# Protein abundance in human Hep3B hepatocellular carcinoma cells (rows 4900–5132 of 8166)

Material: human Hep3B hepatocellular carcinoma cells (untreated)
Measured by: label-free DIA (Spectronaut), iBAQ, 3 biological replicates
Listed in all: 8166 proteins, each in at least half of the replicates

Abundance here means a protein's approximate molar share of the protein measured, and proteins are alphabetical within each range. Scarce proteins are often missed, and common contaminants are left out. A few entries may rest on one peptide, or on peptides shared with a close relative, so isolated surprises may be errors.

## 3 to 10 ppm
ACAP1
ACAP2
AKAP13
ANAPC2
ANAPC4
ANKRD49
APOL2
ARRB1
ARSA
ARV1
ASB9
ATAD3B
ATG13
ATPAF2
AURKAIP1
BABAM1
BAG4
BBS1
BCL7C
BRAP
BRD8
BSDC1
C17orf75
C5orf24
C8orf34
CARNMT1
CCDC90B
CCNYL1
CDK12
CDK8
CDS2
CERT1
CHST14
CLN6
CMTM4
COG7
COG8
COQ5
COQ7
CORO2A
CREBBP
CSNK1E
CWC25
CWF19L2
DAB2IP
DCAF11
DCAKD
DGCR8
DHRS4
DHX29
DHX33
DHX34
DMAC2L
DNTTIP1
DTD2
EI24
ELP4
ELP5
EMC9
EML3
ENOSF1
EP400
EYA3
EZH2
FAM111B
FAM210A
FAM83H
FBXW11
FCGRT
FDX2
FMNL2
FMO1
FMR1
GIPC2
GOLT1A
GTPBP3
HAUS2
HAUS3
HDAC3
HINT3
HMGN5
HMMR
HPS6
HSDL1
ID1
IGF1R
IKBKB
IMPACT
INTS1
INTS10
INTS7
INTS9
ITGA5
ITSN1
JAK1
KANK1
KANSL3
KAT8
KIAA1217
KIF1B
KIF23
KMT2A
KPNA5
LGALS8
LPCAT1
LPCAT2
LRRK1
LTN1
MAPK1IP1L
MAPT
MARCHF5
MB21D2
MEAK7
MECP2
MED19
MEIS1
MFN1
MID1
MKNK1
MPLKIP
MPP1
MRPS12
MTG1
MTX3
NAGPA
NCAPG2
NCOA2
NCOR1
NEDD4
NFRKB
NIPA1
NIPBL
NMI
NSRP1
NUDT8
OSBPL1A
OTUD4
OXNAD1
PALS1
PANK2
PCBD2
PCF11
PDZD8
PHKA2
PIK3R1
PLEKHG3
PLSCR3
POMK
PRAF2
PREPL
PUM2
Q8IZM0 (Putative CNGA1-overlapping antisense gene protein)
RANBP10
RAPH1
RASA1
RASSF3
RBMX2
RELCH
RHOT1
RIOK2
RMND5A
RPP40
RRM2B
SELENOS
SERPINI1
SESN2
SFT2D2
SGK2
SH3PXD2B
SHB
SLC25A19
SLC39A11
SLC4A2
SLC67A1
SLC7A6OS
SLU7
SMARCAD1
SMC5
SNCG
SNIP1
SPG21
SPPL2A
SRBD1
SRSF4
SSNA1
STAG1
STAT5A
STK38L
SUGCT
SUPT7L
TAF12
TBC1D4
TCEA3
TDRKH
THEM4
TIMELESS
TMEM237
TMEM68
TMTC3
TNIK
TNS1
TOX3
TPRG1L
TRABD
TRIP11
TRMT10A
TSC22D2
TSPO
TSR2
TUBGCP4
UBD
UBE3C
UBQLN2
UEVLD
USP25
USP40
USP48
VGLL4
VPS13C
VPS37B
VPS50
VRK3
WAC
WDR13
WDR44
WDR91
XIAP
ZCCHC10
ZDHHC5
ZFAND5
ZMYM2
ZNF511
ZWILCH